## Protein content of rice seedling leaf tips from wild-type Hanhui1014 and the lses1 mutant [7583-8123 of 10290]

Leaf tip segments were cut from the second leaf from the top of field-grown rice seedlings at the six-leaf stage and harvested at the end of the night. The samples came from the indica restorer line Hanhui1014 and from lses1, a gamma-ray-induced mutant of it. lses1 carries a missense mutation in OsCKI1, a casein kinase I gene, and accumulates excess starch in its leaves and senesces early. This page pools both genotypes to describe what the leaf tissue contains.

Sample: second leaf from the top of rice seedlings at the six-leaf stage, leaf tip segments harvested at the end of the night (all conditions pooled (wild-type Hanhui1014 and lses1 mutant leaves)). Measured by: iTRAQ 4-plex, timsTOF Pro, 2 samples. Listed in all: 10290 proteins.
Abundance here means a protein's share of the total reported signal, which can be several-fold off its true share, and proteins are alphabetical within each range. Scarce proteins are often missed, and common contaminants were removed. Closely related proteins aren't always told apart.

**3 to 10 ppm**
* A0A0E0FHF9 (60S acidic ribosomal protein P2)
* A0A0E0FIA9 (Delta(3)-Delta(2)-enoyl-CoA isomerase)
* A0A0E0FIC0 (Peptide N-acetyl-beta-D-glucosaminyl asparaginase amidase A N-terminal domain-containing protein)
* A0A0E0FIR9 (Reticulon-like protein)
* A0A0E0FK01 (Piwi domain-containing protein)
* A0A0E0FK02 (Piwi domain-containing protein)
* A0A0E0FK03 (Piwi domain-containing protein)
* A0A0E0FK11 (Mitochondrial import receptor subunit TOM40-1)
* A0A0E0FM36 (mitogen-activated protein kinase kinase)
* A0A0E0FPF2 (Protein YIPF)
* A0A0E0FPH9 (Esterase)
* A0A0E0FR35 (RNA helicase)
* A0A0E0FRJ4 (Cytidyltransferase-like domain-containing protein)
* A0A0E0FRJ5 (Cytidyltransferase-like domain-containing protein)
* A0A0E0FRY8 (Cytokinin riboside 5'-monophosphate phosphoribohydrolase)
* A0A0E0FRY9 (Cytokinin riboside 5'-monophosphate phosphoribohydrolase)
* A0A0E0FS24 (Cytidine deaminase)
* A0A0E0FT82 (60S ribosomal protein L18a)
* A0A0E0FT83 (60S ribosomal protein L18a)
* A0A0E0FUE1 (Uncharacterized protein)
* A0A0E0FUE2 (Uncharacterized protein)
* A0A0E0FUE3 (Uncharacterized protein)
* A0A0E0FX63 (S1 motif domain-containing protein)
* A0A0E0FYE7 (glutathione transferase)
* A0A0E0FYH0 (Cytochrome c domain-containing protein)
* A0A0E0FYL9 (Uncharacterized protein)
* A0A0E0FYS8 (Phytochromobilin synthase)
* A0A0E0FYX6 (Tim44-like domain-containing protein)
* A0A0E0FZY6 (RNA helicase)
* A0A0E0G0M9 (G3BP-like protein)
* A0A0E0G2P0 (Cytochrome P450)
* A0A0E0G2P1 (Cytochrome P450)
* A0A0E0G2P2 (Cytochrome P450)
* A0A0E0G2W8 (Serine aminopeptidase S33 domain-containing protein)
* A0A0E0G477 (Peroxin-7)
* A0A0E0G5B2 (Aminotransferase class I/classII large domain-containing protein)
* A0A0E0G719 (Tubulin beta chain)
* A0A0E0G8A0 (NADH:flavin oxidoreductase/NADH oxidase N-terminal domain-containing protein)
* A0A0E0G8A1 (NADH:flavin oxidoreductase/NADH oxidase N-terminal domain-containing protein)
* A0A0E0G974 (Phosphate transporter)
* A0A0E0GC50 (ribose-phosphate diphosphokinase)
* A0A0E0GCK4 (Protein TIC 20)
* A0A0E0GCY0 (Large ribosomal subunit protein uL29c)
* A0A0E0GE69 (EF-hand domain-containing protein)
* A0A0E0GER1 (PPPDE domain-containing protein)
* A0A0E0GFA5 (Metallo-beta-lactamase domain-containing protein)
* A0A0E0GGT3 (Citrate transporter-like domain-containing protein)
* A0A0E0GGT4 (Citrate transporter-like domain-containing protein)
* A0A0E0GGT5 (Citrate transporter-like domain-containing protein)
* A0A0E0GGT6 (Citrate transporter-like domain-containing protein)
* A0A0E0GGT7 (Citrate transporter-like domain-containing protein)
* A0A0E0GGX1 (N-acetyltransferase domain-containing protein)
* A0A0E0GHI8 (RRM domain-containing protein)
* A0A0E0GI12 (Major facilitator superfamily (MFS) profile domain-containing protein)
* A0A0E0GI83 (Purple acid phosphatase)
* A0A0E0GI84 (Purple acid phosphatase)
* A0A0E0GIS3 (Uncharacterized protein)
* A0A0E0GJF1 (Zinc transporter)
* A0A0E0GJR4 (EF-hand domain-containing protein)
* A0A0E0GK98 (anthranilate synthase)
* A0A0E0GMV0 (Uncharacterized protein)
* A0A0E0GN65 (Enoyl reductase (ER) domain-containing protein)
* A0A0E0GN67 (Enoyl reductase (ER) domain-containing protein)
* A0A0E0GN96 (Alpha/beta hydrolase fold-3 domain-containing protein)
* A0A0E0GNX0 (40S ribosomal protein SA)
* A0A0E0GQ21 (Heat shock protein 60)
* A0A0E0GQ23 (Heat shock protein 60)
* A0A0E0GRY4 (Uncharacterized protein)
* A0A0E0GSX4 (Actin)
* A0A0E0GTG9 (DNA/RNA-binding protein Alba-like domain-containing protein)
* A0A0E0GUS1 (E2 ubiquitin-conjugating enzyme)
* A0A0E0GVC0 (Complex III subunit VII)
* A0A0E0GVD7 (non-specific serine/threonine protein kinase)
* A0A0E0GWN6 (Cleavage and polyadenylation specificity factor subunit 3-I)
* A0A0E0GX73 (Tr-type G domain-containing protein)
* A0A0E0GYE9 (Glycosyltransferase)
* A0A0E0H0D8 (Calcineurin-like phosphoesterase domain-containing protein)
* A0A0E0H0D9 (Calcineurin-like phosphoesterase domain-containing protein)
* A0A0E0H3D2 (UMP-CMP kinase)
* A0A0E0H484 (alpha-L-fucosidase)
* A0A0E0H4Q1 (Sialate O-acetylesterase domain-containing protein)
* A0A0E0H5G6 (Phospholipid scramblase)
* A0A0E0H5X7 (Uncharacterized protein)
* A0A0E0H6F8 (UBA domain-containing protein)
* A0A0E0H866 (Dolichyl-diphosphooligosaccharide--protein glycosyltransferase subunit 1)
* A0A0E0H867 (Dolichyl-diphosphooligosaccharide--protein glycosyltransferase subunit 1)
* A0A0E0H9X2 (Carboxypeptidase)
* A0A0E0HDS3 (Annexin)
* A0A0E0HE26 (carboxypeptidase D)
* A0A0E0HE27 (Carboxypeptidase)
* A0A0E0HE29 (carboxypeptidase D)
* A0A0E0HFG3 (Delta-1-pyrroline-5-carboxylate synthase)
* A0A0E0HGC5 (Phosphoglycerate kinase)
* A0A0E0HHV3 (Uncharacterized protein)
* A0A0E0HIR4 (DUF3593 domain-containing protein)
* A0A0E0HIY2 (Major facilitator superfamily (MFS) profile domain-containing protein)
* A0A0E0HL10 (Uncharacterized protein)
* A0A0E0HL11 (Uncharacterized protein)
* A0A0E0HL34 (Uncharacterized protein)
* A0A0E0HLN6 (Heparanase-like protein 3)
* A0A0E0HLR8 (Protein kinase domain-containing protein)
* A0A0E0HMZ0 (DCD domain-containing protein)
* A0A0E0HNY5 (Signal peptidase I)
* A0A0E0HQ17 (Glycosyltransferase)
* A0A0E0HRX0 (Uncharacterized protein)
* A0A0E0HTT0 (Glycosyltransferase)
* A0A0E0HYH5 (2,4-dihydroxy-7-methoxy-2H-1,4-benzoxazin-3(4H)-one 2-D-glucosyltransferase)
* A0A0E0HYN4 (Uncharacterized protein)
* A0A0E0HZD0 (Glucose-6-phosphate 1-dehydrogenase)
* A0A0E0HZS5 (Protein kinase domain-containing protein)
* A0A0E0I131 (Uncharacterized protein)
* A0A0E0I132 (Uncharacterized protein)
* A0A0E0I416 (Pterin-binding domain-containing protein)
* A0A0E0I4A4 (Major facilitator superfamily (MFS) profile domain-containing protein)
* A0A0E0I4A5 (Major facilitator superfamily (MFS) profile domain-containing protein)
* A0A0E0I4A6 (Major facilitator superfamily (MFS) profile domain-containing protein)
* A0A0E0I4V7 (Uncharacterized GPI-anchored protein At5g19230-like domain-containing protein)
* A0A0E0I5I5 (Probable histone-arginine methyltransferase CARM1)
* A0A0E0I6J5 (RRM domain-containing protein)
* A0A0E0I7R0 (Uncharacterized protein)
* A0A0E0I834 (RRM domain-containing protein)
* A0A0E0I928 (NADPH--cytochrome P450 reductase)
* A0A0E0IDE8 (Uncharacterized protein)
* A0A0E0IEE8 (Proton pump-interactor 1)
* A0A0E0IEF8 (Uncharacterized protein)
* A0A0E0IEK6 (C2H2-type domain-containing protein)
* A0A0E0IEK7 (C2H2-type domain-containing protein)
* A0A0E0IF81 (biotin synthase)
* A0A0E0IF98 (Methionine aminopeptidase 2)
* A0A0E0IFR5 (uridine nucleosidase)
* A0A0E0IFU1 (Carboxypeptidase)
* A0A0E0IH89 (non-specific serine/threonine protein kinase)
* A0A0E0IHL7 (Ferrochelatase)
* A0A0E0IIC7 (50S ribosomal protein L22, chloroplastic)
* A0A0E0IJJ5 (Major facilitator superfamily (MFS) profile domain-containing protein)
* A0A0E0IJJ6 (Major facilitator superfamily (MFS) profile domain-containing protein)
* A0A0E0ILM1 (Uncharacterized protein)
* A0A0E0IN29 (Peptidase A1 domain-containing protein)
* A0A0E0IN30 (Peptidase A1 domain-containing protein)
* A0A0E0IPT0 (Deoxyhypusine synthase)
* A0A0E0IPT1 (Deoxyhypusine synthase)
* A0A0E0IQ66 (Alanine--tRNA ligase)
* A0A0E0IR82 (glutamate--tRNA ligase)
* A0A0E0IUY1 (Remorin C-terminal domain-containing protein)
* A0A0E0IVI8 (Fe2OG dioxygenase domain-containing protein)
* A0A0E0IXB9 (Chalcone-flavonone isomerase family protein)
* A0A0E0IXC0 (Chalcone-flavonone isomerase family protein)
* A0A0E0IYP9 (Ribosomal protein L3)
* A0A0E0IYQ0 (DNA/RNA-binding protein Alba-like domain-containing protein)
* A0A0E0IYX3 (NAC domain-containing protein)
* A0A0E0IZ23 (Uncharacterized protein)
* A0A0E0J1G5 (2,4-dihydroxy-7-methoxy-2H-1,4-benzoxazin-3(4H)-one 2-D-glucosyltransferase)
* A0A0E0J3I4 (Elongation factor G mitochondrial)
* A0A0E0J4W4 (Folylpolyglutamate synthase)
* A0A0E0J6S8 (Serine aminopeptidase S33 domain-containing protein)
* A0A0E0J7A1 (PROP1-like PPR domain-containing protein)
* A0A0E0J7Y1 (AAA+ ATPase domain-containing protein)
* A0A0E0J916 (RRM domain-containing protein)
* A0A0E0JAJ3 (Methionine aminopeptidase 2)
* A0A0E0JBA7 (GDSL esterase/lipase)
* A0A0E0JBU1 (Calcium-transporting ATPase)
* A0A0E0JC55 (UBC core domain-containing protein)
* A0A0R7FMX6 (Catalase)
* A0A218KL39 (Actin-1)
* A6N1I6 (60S ribosomal protein l35a)
* ACA10 (Calcium-transporting ATPase 10, plasma membrane-type)
* ACT1 (Actin-1)
* AGO4A (Protein argonaute 4A)
* ASA2 (Anthranilate synthase alpha subunit 2, chloroplastic)
* B1045B05.39-1 (Os09g0459800 protein)
* B1064G04.15-1 (Os01g0559000 protein)
* B1065G12.12 (B1065G12.12 protein)
* B1144G04.39-1 (Os01g0679600 protein)
* B1147A04.17-2 (Os01g0949400 protein)
* B1274F11.42 (Aspartic proteinase nepenthesin II-like)
* B1NEV2 (Putative thaumatin-like protein mRNA)
* B7EQS1 (cDNA clone:J023114A21 full insert sequence)
* B7SDF0 (Glycin-rich RNA binding protein)
* CARM1 (Probable histone-arginine methyltransferase CARM1)
* CATB (Catalase isozyme B)
* cin1 (beta-fructofuranosidase)
* CLPD2 (Chaperone protein ClpD2, chloroplastic)
* CPK8 (Calcium-dependent protein kinase 8)
* CPR2 (NADPH--cytochrome P450 reductase 2)
* F3H-2 (Flavanone 3-dioxygenase 2)
* G8E495 (Annexin)
* H0117D06-OSIGBa0088B06.7 (H0117D06-OSIGBa0088B06.7 protein)
* H0124B04.9 (Anamorsin homolog)
* H0321H01.11 (H0321H01.11 protein)
* H0502B11.7 (H0502B11.7 protein)
* H0613H07.5 (H0613H07.5 protein)
* Hep6 (Heparanase)
* J3SMR9 (Mannose-1-phosphate guanyltransferase 2)
* K0219D02.8 (Putative elicitor inducible gene product EIG-I24)
* KIN14L (Kinesin-like protein KIN-14L)
* LOC_Os03g05390 (Transmembrane protein putative expressed)
* LOC_Os03g10090 (Mannitol transporter putative expressed)
* LOC_Os03g11050 (ADP-glucose pyrophosphorylase)
* LOC_Os03g15780 (Anthranilate synthase component I family protein expressed)
* LOC_Os03g22950 (Acyl carrier protein)
* LOC_Os03g52970 (Deoxyhypusine synthase putative expressed)
* LOC_Os03g57790 (Ubiquitin-conjugating enzyme E2-17 kDa putative expressed)
* LOC_Os10g10244 (Alanine--tRNA ligase)
* LOC_Os10g22380 (Glutamyl-tRNA synthetase family protein expressed)
* LOC_Os10g36000 (Remorin C-terminal region family protein expressed)
* LOC_Os10g41940 (Expressed protein)
* LOC_Os11g05400 (Purple acid phosphatase)
* LOC_Os11g06760 (DNA/RNA-binding protein Alba-like domain-containing protein)
* LOC_Os11g25730 (Os11g0444000 protein)
* LOC_Os12g10600 (Photosystem II P680 chlorophyll A apoprotein putative)
* LOC_Os12g43370 (Methionine aminopeptidase 2)
* LOC_Os12g43440 (Os12g0630100 protein)
* LOC_Os12g44020 (Purple acid phosphatase)
* LOGL1 (Probable cytokinin riboside 5'-monophosphate phosphoribohydrolase LOGL1)
* MKK1 (Mitogen-activated protein kinase kinase 1)
* NAL1 (Protein NARROW LEAF 1)
* NIA1 (Nitrate reductase [NADH] 1)
* OJ1007_D04.22 (Putative Ras-GTPase activating protein SH3 domain-binding protein 2)
* OJ1012B02.4 (Putative anthraniliate synthase alpha 2 subunit)
* OJ1138_B05.114 (Peroxidase)
* OJ1211_G06.29 (Methionine aminopeptidase 2)
* OJ1457_D07.102 (Os07g0495200 protein)
* OJ1457_D07.109-1 (Putative type 1 RNA helicase)
* OJ1458_B07.124 (Os07g0645000 protein)
* OJ1579_G03.1 (Putative cytochrome P450)
* OPR8 (Putative 12-oxophytodienoate reductase 8)
* Os01g0127300 (Os01g0127300 protein)
* Os01g0191100 (Os01g0191100 protein)
* Os01g0205600 (Carnitine racemase-like)
* Os01g0276200 (Os01g0276200 protein)
* Os01g0338000 (Os01g0338000 protein)
* Os01g0610500 (Protein YIPF)
* Os01g0612900 (Os01g0612900 protein)
* Os01g0750600 (Os01g0750600 protein)
* Os01g0796500 (Os01g0796500 protein)
* Os01g0833200 (Homoserine dehydrogenase-like)
* Os01g0933900 (Os01g0933900 protein)
* Os01g0941200 (Os01g0941200 protein)
* Os02g0131700 (Os02g0131700 protein)
* Os02g0207900 (Os02g0207900 protein)
* Os02g0245100 (Os02g0245100 protein)
* Os02g0559400 (Os02g0559400 protein)
* Os02g0593500 (Phosphate transporter)
* Os02g0714600 (Ribose-phosphate pyrophosphokinase 4)
* Os02g0754300 (Os02g0754300 protein)
* Os02g0785800 (Os02g0785800 protein)
* Os02g0802400 (Os02g0802400 protein)
* Os02g0814000 (Os02g0814000 protein)
* Os03g0111100 (Folylpolyglutamate synthase)
* Os03g0126300 (Expressed protein)
* Os03g0147400 (Os03g0147400 protein)
* Os03g0151600 (GCN5-related N-acetyltransferase putative expressed)
* Os03g0174100 (Os03g0174100 protein)
* Os03g0283600 (Cardiolipin synthase (CMP-forming))
* Os03g0295800 (Gamma interferon inducible lysosomal thiol reductase family protein expressed)
* Os03g0375200 (Expressed protein)
* Os03g0565500 (Elongation factor G, mitochondrial)
* Os03g0684100 (Expressed protein)
* Os03g0806900 (Cytochrome b-c1 complex subunit 7)
* Os04g0118400 (Elongation factor)
* Os04g0272700 (Glycosyltransferase)
* Os04g0276600 (OSJNBa0009K15.9 protein)
* Os04g0409500 (Os04g0409500 protein)
* Os04g0504600 (OSJNBb0116K07.9 protein)
* Os04g0525900 (OSJNBa0038O10.10 protein)
* Os04g0560400 (Os04g0560400 protein)
* Os04g0688300 (Peroxidase)
* Os04g0693000 (Dolichyl-diphosphooligosaccharide--protein glycosyltransferase subunit 1)
* Os05g0268500 (Carboxypeptidase)
* Os05g0291700 (Os05g0291700 protein)
* Os05g0382900 (Annexin)
* Os05g0455500 (Os05g0455500 protein)
* Os05g0494000 (Os05g0494000 protein)
* Os05g0509700 (Os05g0509700 protein)
* Os05g0571400 (Os05g0571400 protein)
* Os05g0579000 (Os05g0579000 protein)
* Os06g0145800 (Os06g0145800 protein)
* Os06g0155500 (Os06g0155500 protein)
* Os06g0179000 (Os06g0179000 protein)
* Os06g0187500 (Glycosyltransferase)
* Os06g0227200 (Os06g0227200 protein)
* Os06g0273800 (Signal peptidase I)
* Os06g0530300 (Os06g0530300 protein)
* Os07g0122400 (Os07g0122400 protein)
* Os07g0243150 (Os07g0243150 protein)
* Os07g0605800 (Sulfotransferase)
* Os07g0618500 (Os07g0618500 protein)
* Os08g0113200 (Os08g0113200 protein)
* Os08g0144000 (Myb transcription factor)
* Os08g0174300 (Os08g0174300 protein)
* Os08g0359500 (Uncharacterized protein Os08g0359500)
* Os08g0392100 (Os08g0392100 protein)
* Os08g0404000 (Glycosyltransferase)
* Os08g0504500 (Os08g0504500 protein)
* Os08g0513600 (Os08g0513600 protein)
* Os08g0542000 (Methionine aminopeptidase 2)
* Os08g0560500 (Carboxypeptidase)
* Os09g0297000 (Ferrochelatase)
* Os09g0363800 (Os09g0363800 protein)
* Os09g0416200 (Os09g0416200 protein)
* Os09g0491772 (Os09g0491772 protein)
* Os09g0530000 (Os09g0530000 protein)
* Os09g0542100 (Os09g0542100 protein)
* Os10g0503800 (Os10g0503800 protein)
* Os11g0116300 (Chalcone-flavonone isomerase family protein)
* Os11g0151700 (Purple acid phosphatase)
* Os11g0168300 (Expressed protein)
* Os11g0181700 (Os11g0181700 protein)
* Os11g0242100 (Non-lysosomal glucosylceramidase)
* Os11g0586900 (ADP-ribosylation factor-like protein 5 putative expressed)
* Os12g0125400 (Homoserine dehydrogenase)
* Os12g0152100 (Hydrolase alpha/beta fold family protein putative expressed)
* Os12g0209000 (Expressed protein)
* Os12g0566700 (GDSL-like Lipase/Acylhydrolase family protein expressed)
* Os12g0586600 (Os12g0586600 protein)
* Os12g0605400 (Os12g0605400 protein)
* Os12g0628500 (Methionine aminopeptidase)
* OSIGBa0115K01-H0319F09.2 (OSIGBa0115K01-H0319F09.2 protein)
* OSIGBa0126B18.9 (OSIGBa0126B18.9 protein)
* OSIGBa0138E08-OSIGBa0161L23.3 (Glycosyltransferase)
* OSIGBa0153E02-OSIGBa0093I20.23 (OSIGBa0153E02-OSIGBa0093I20.23 protein)
* OsI_00068 (Metallo-beta-lactamase domain-containing protein)
* OsI_00724 (Uncharacterized protein)
* OsI_00827 (Delta(3)-Delta(2)-enoyl-CoA isomerase)
* OsI_00837 (Peptide N-acetyl-beta-D-glucosaminyl asparaginase amidase A N-terminal domain-containing protein)
* OsI_00974 (Reticulon-like protein)
* OsI_01377 (Mitochondrial import receptor subunit TOM40-1)
* OsI_01745 (Uncharacterized protein)
* OsI_02144 (Mitogen-activated protein kinase kinase 6)
* OsI_02424 (PITH domain-containing protein)
* OsI_02822 (Protein YIPF)
* OsI_03345 (Cytidyltransferase-like domain-containing protein)
* OsI_03458 (Cytokinin riboside 5'-monophosphate phosphoribohydrolase)
* OsI_03745 (non-specific serine/threonine protein kinase)
* OsI_03756 (60S ribosomal protein L18a)
* OsI_04067 (Uncharacterized protein)
* OsI_04317 (Uncharacterized protein)
* OsI_04458 (ubiquitinyl hydrolase 1)
* OsI_04816 (S1 motif domain-containing protein)
* OsI_05097 (Cytochrome c domain-containing protein)
* OsI_05173 (Uncharacterized protein)
* OsI_05195 (Phytochromobilin synthase)
* OsI_05501 (RNA helicase)
* OsI_06139 (Cytochrome P450)
* OsI_06318 (Serine aminopeptidase S33 domain-containing protein)
* OsI_06528 (Peroxin-7)
* OsI_07164 (Uncharacterized protein)
* OsI_07566 (Myb-like domain-containing protein)
* OsI_07674 (NADH:flavin oxidoreductase/NADH oxidase N-terminal domain-containing protein)
* OsI_07884 (Phosphate transporter)
* OsI_08681 (ribose-phosphate diphosphokinase)
* OsI_08774 (Protein TIC 20)
* OsI_08980 (Large ribosomal subunit protein uL29c)
* OsI_09319 (EF-hand domain-containing protein)
* OsI_09692 (DNA (cytosine-5)-methyltransferase DRM2)
* OsI_09810 (Uncharacterized protein)
* OsI_10021 (Citrate transporter-like domain-containing protein)
* OsI_10047 (N-acetyltransferase domain-containing protein)
* OsI_10216 (RRM domain-containing protein)
* OsI_10384 (Major facilitator superfamily (MFS) profile domain-containing protein)
* OsI_10470 (Uncharacterized protein)
* OsI_10767 (EF-hand domain-containing protein)
* OsI_10855 (anthranilate synthase)
* OsI_11056 (CDP-diacylglycerol--glycerol-3-phosphate 3-phosphatidyltransferase)
* OsI_11498 (Sucrose synthase)
* OsI_11586 (Acyl carrier protein)
* OsI_11778 (Uncharacterized protein)
* OsI_11954 (40S ribosomal protein SA)
* OsI_11955 (beta-ketoacyl-[acyl-carrier-protein] synthase I)
* OsI_12019 (ZRT/IRT-like protein 2)
* OsI_13331 (SWI/SNF complex subunit SWI3D)
* OsI_13406 (BED-type domain-containing protein)
* OsI_13422 (DNA/RNA-binding protein Alba-like domain-containing protein)
* OsI_13438 (DUF7798 domain-containing protein)
* OsI_13850 (E2 ubiquitin-conjugating enzyme)
* OsI_13986 (Cytochrome b-c1 complex subunit 7)
* OsI_14004 (non-specific serine/threonine protein kinase)
* OsI_14368 (Cleavage and polyadenylation specificity factor subunit 3-I)
* OsI_15157 (Glycosyltransferase)
* OsI_15173 (Sialate O-acetylesterase domain-containing protein)
* OsI_15769 (Clp R domain-containing protein)
* OsI_16710 (Major facilitator superfamily (MFS) profile domain-containing protein)
* OsI_17247 (Phospholipid scramblase)
* OsI_17391 (Uncharacterized protein)
* OsI_18067 (Dolichyl-diphosphooligosaccharide--protein glycosyltransferase subunit 1)
* OsI_19308 (NAD(P)-binding domain-containing protein)
* OsI_19780 (Annexin)
* OsI_19953 (Uncharacterized protein)
* OsI_20190 (Delta-1-pyrroline-5-carboxylate synthase)
* OsI_20574 (Uncharacterized protein)
* OsI_21063 (Uncharacterized protein)
* OsI_21120 (Major facilitator superfamily (MFS) profile domain-containing protein)
* OsI_21637 (Uncharacterized protein)
* OsI_21735 (Uncharacterized protein)
* OsI_21959 (Glycosyltransferase)
* OsI_22240 (DCD domain-containing protein)
* OsI_22502 (Signal peptidase I)
* OsI_23226 (Uncharacterized protein)
* OsI_24526 (Catalase)
* OsI_24670 (Peroxidase)
* OsI_24724 (Tetratricopeptide SHNi-TPR domain-containing protein)
* OsI_25294 (RNA helicase)
* OsI_25493 (Uncharacterized protein)
* OsI_25709 (Glucose-6-phosphate 1-dehydrogenase)
* OsI_25725 (Tim44-like domain-containing protein)
* OsI_25817 (Protein kinase domain-containing protein)
* OsI_26080 (ATP synthase subunit delta', mitochondrial)
* OsI_26082 (Uncharacterized protein)
* OsI_26248 (TOND1)
* OsI_26799 (Sulfotransferase)
* OsI_26885 (Pterin-binding domain-containing protein)
* OsI_26926 (UMP-CMP kinase)
* OsI_27083 (Uncharacterized GPI-anchored protein At5g19230-like domain-containing protein)
* OsI_27580 (RRM domain-containing protein)
* OsI_28001 (Uncharacterized protein)
* OsI_28243 (2,4-dihydroxy-7-methoxy-2H-1,4-benzoxazin-3(4H)-one 2-D-glucosyltransferase)
* OsI_28898 (Uncharacterized protein)
* OsI_29173 (Glycosyltransferase)
* OsI_29793 (PsbP C-terminal domain-containing protein)
* OsI_29864 ([RNA-polymerase]-subunit kinase)
* OsI_29889 (C2H2-type domain-containing protein)
* OsI_30252 (Inosine/uridine-preferring nucleoside hydrolase domain-containing protein)
* OsI_30277 (Carboxypeptidase)
* OsI_30520 (Auxin transport protein BIG)
* OsI_31052 (Mitochondrial outer membrane protein porin 1)
* OsI_31065 (Metallo-beta-lactamase domain-containing protein)
* OsI_31368 (Major facilitator superfamily (MFS) profile domain-containing protein)
* OsI_31662 (Enoyl reductase (ER) domain-containing protein)
* OsI_32131 (Rhodanese domain-containing protein)
* OsI_32231 (Peptidase A1 domain-containing protein)
* OsI_32385 (7 8-dihydroneopterin aldolase)
* OsI_32408 (Heat shock protein 60)
* OsI_32912 (Alanine--tRNA ligase)
* OsI_33261 (glutamate--tRNA ligase)
* OsI_33738 (NAD(P)H dehydrogenase (quinone))
* OsI_34179 (protochlorophyllide reductase)
* OsI_34233 (Uncharacterized protein)
* OsI_34472 (Fe2OG dioxygenase domain-containing protein)
* OsI_34714 (Uncharacterized protein)
* OsI_34872 (Chalcone-flavonone isomerase family protein)
* OsI_35135 (Purple acid phosphatase)
* OsI_35258 (60S ribosomal protein L3)
* OsI_35259 (DNA/RNA-binding protein Alba-like domain-containing protein)
* OsI_35333 (Dirigent protein)
* OsI_35355 (Uncharacterized protein)
* OsI_35656 (Non-lysosomal glucosylceramidase)
* OsI_36735 (ADP-ribosylation factor-like protein 5)
* OsI_37318 (Homoserine dehydrogenase)
* OsI_37345 (non-reducing end alpha-L-arabinofuranosidase)
* OsI_37488 (Serine aminopeptidase S33 domain-containing protein)
* OsI_37623 (PROP1-like PPR domain-containing protein)
* OsI_37798 (AAA+ ATPase domain-containing protein)
* OsI_38919 (Calcium-transporting ATPase)
* OsI_39027 (UBC core domain-containing protein)
* OsI_39210 (Methionine aminopeptidase 2)
* OsI_39235 (RRM domain-containing protein)
* OSJNBa0008M17.6 (OSJNBa0008M17.6 protein)
* OSJNBa0014K14.17 (OSJNBa0014K14.17 protein)
* OSJNBa0014O06.15 (Putative GDP-mannose pyrophosphorylase)
* OSJNBa0016I09.11 (Peptide N-acetyl-beta-D-glucosaminyl asparaginase amidase A N-terminal domain-containing protein)
* OSJNBa0027J18.5 (Expressed protein)
* OSJNBa0035I03.36 (Putative salt-inducible protein kinase)
* OSJNBa0042I15.22 (OSJNBa0042I15.22 protein)
* OSJNBa0049K09.17 (Glycosyltransferase)
* OSJNBa0057G07.4 (Deoxyhypusine synthase putative expressed)
* OSJNBa0091D06.13 (OSJNBa0091D06.13 protein)
* OSJNBb0072E24.5 (Uncharacterized protein)
* OsJ_00219 (SUF system FeS cluster assembly SufBD core domain-containing protein)
* OsJ_00820 (Peptide N-acetyl-beta-D-glucosaminyl asparaginase amidase A N-terminal domain-containing protein)
* OsJ_00954 (Reticulon-like protein)
* OsJ_03085 (Cytidyltransferase-like domain-containing protein)
* OsJ_03750 (Uncharacterized protein)
* OsJ_04441 (S1 motif domain-containing protein)
* OsJ_05035 (RNA helicase)
* OsJ_07026 (NADH:flavin oxidoreductase/NADH oxidase N-terminal domain-containing protein)
* OsJ_08225 (Protein TIC 20)
* OsJ_08423 (Large ribosomal subunit protein uL29c)
* OsJ_09131 (DNA (cytosine-5)-methyltransferase DRM2)
* OsJ_09436 (N-acetyltransferase domain-containing protein)
* OsJ_10240 (anthranilate synthase)
* OsJ_11186 (beta-ketoacyl-[acyl-carrier-protein] synthase I)
* OsJ_11245 (Uncharacterized protein)
* OsJ_11462 (Elongation factor G mitochondrial)
* OsJ_12137 (Uncharacterized protein)
* OsJ_12508 (Deoxyhypusine synthase)
* OsJ_14088 (Glycosyltransferase)
* OsJ_15524 (Major facilitator superfamily (MFS) profile domain-containing protein)
* OsJ_18375 (Annexin)
* OsJ_18535 (Uncharacterized protein)
* OsJ_18779 (Delta-1-pyrroline-5-carboxylate synthase)
* OsJ_19151 (Uncharacterized protein)
* OsJ_19615 (DUF3593 domain-containing protein)
* OsJ_19664 (Major facilitator superfamily (MFS) profile domain-containing protein)
* OsJ_20330 (Heparanase-like protein 3)
* OsJ_21555 (Uncharacterized protein)
* OsJ_22874 (Peroxidase)
* OsJ_22930 (Tetratricopeptide SHNi-TPR domain-containing protein)
* OsJ_23916 (Glucose-6-phosphate 1-dehydrogenase)
* OsJ_24047 (Protein kinase domain-containing protein)
* OsJ_25050 (Sulfotransferase)
* OsJ_25143 (Pterin-binding domain-containing protein)
* OsJ_25184 (UMP-CMP kinase)
* OsJ_25804 (RRM domain-containing protein)
* OsJ_28135 (Methionine aminopeptidase 2)
* OsJ_28745 (Ferrochelatase)
* OsJ_29077 (Metallo-beta-lactamase domain-containing protein)
* OsJ_30189 (Peptidase A1 domain-containing protein)
* OsJ_30332 (7 8-dihydroneopterin aldolase)
* OsJ_32725 (Chalcone-flavonone isomerase family protein)
* OsJ_32987 (Purple acid phosphatase)
* OsJ_36540 (GDSL esterase/lipase)
* OsJ_36952 (Methionine aminopeptidase 2)
* OsRad6 (Os03g0791800 protein)
* ossap2 (Purple acid phosphatase)
* OST1B (Dolichyl-diphosphooligosaccharide--protein glycosyltransferase subunit 1B)
* P0034C09.16-2 (Uncharacterized protein P0034C09.16-2)
* P0038F12.19 (Mitochondrial import receptor subunit tom40-like)
* P0418E08.140 (Os07g0243150 protein)
* P0478E02.13 (Chloroplast nucleoid DNA-binding protein-like protein)
* P0492E07.122 (Mitochondrial inner membrane translocating protein-like protein)
* P0492G09.27-1 (Os01g0935700 protein)
* P0552F09.130-1 (Os07g0618500 protein)
* P0560B08.103-2 (Putative 2-amino-4-hydroxy-6-hydroxymethyldihydropteridine diphosphokinase)
* P0613B07.138 (Glucose-6-phosphate 1-dehydrogenase)
* P0686C03.151 (Os08g0517300 protein)
* P0699H05.28 (Uncharacterized protein)
* P5CS1 (Delta-1-pyrroline-5-carboxylate synthase 1)
* pG6PDH (Glucose-6-phosphate 1-dehydrogenase)
* PL10B (DEAD-box ATP-dependent RNA helicase 52B)
* prx61 (Peroxidase)
* q3037.15 (Peroxidase)
* Q9FUD9 (Putative glutathione S-transferase OsGSTF4)
* RACK1B (Small ribosomal subunit protein RACK1y)
* RPL18A (Large ribosomal subunit protein eL20)
* RPL3B (Ribosomal protein L3B)
* TUBB8 (Tubulin beta-8 chain)
* URA6 (UMP-CMP kinase 3)
* URH1 (Probable uridine nucleosidase 1)
* V5K461 (Actin-1)
* VPE1 (Vacuolar-processing enzyme beta-isozyme 1)
* ZIP2 (Zinc transporter 2)